== GMPR (GMP reductase), Trypanosoma cruzi ==

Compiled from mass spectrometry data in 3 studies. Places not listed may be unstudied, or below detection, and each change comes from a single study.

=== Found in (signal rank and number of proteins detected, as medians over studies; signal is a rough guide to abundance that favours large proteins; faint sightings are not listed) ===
  cultured cells (Trypanosoma cruzi with Rattus norvegicus)	rank 94 of 3100 (1 study)
  epimastigotes	rank 280 of 7500 (1 study)
  amastigotes	rank 410 of 4700 (1 study)
  cultured cells	rank 330 of 2600 (2 studies, 230 to 420)
  trypomastigotes	rank 590 of 3400 (1 study)
  cultured cells	rank 950 of 1900 (1 study)

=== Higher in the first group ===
  amastigotes vs epimastigotes, in Trypanosoma cruzi Sylvio X10 amastigotes purified from infected H9-C2 cardiomyocyte cultures vs Trypanosoma cruzi Sylvio X10 epimastigotes from axenic culture: 1.8-fold (n=4)
  cell-derived trypomastigotes vs epimastigotes, in Trypanosoma cruzi Sylvio X10 cell culture-derived trypomastigotes from infected H9-C2 cardiomyocyte cultures vs Trypanosoma cruzi Sylvio X10 epimastigotes from axenic culture: 1.8-fold (n=4)